PSD1 (Phosphatidylserine decarboxylase proenzyme 1, mitochondrial), Neurospora crassa

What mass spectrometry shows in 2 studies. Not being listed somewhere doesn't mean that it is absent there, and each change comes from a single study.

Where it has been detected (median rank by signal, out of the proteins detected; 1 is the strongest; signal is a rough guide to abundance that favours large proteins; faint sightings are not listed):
cultured cells; no. 1000 of 2800 (1 study)
mycelium; no. 1600 of 3600 (1 study)
conidia; no. 1700 of 3600 (1 study)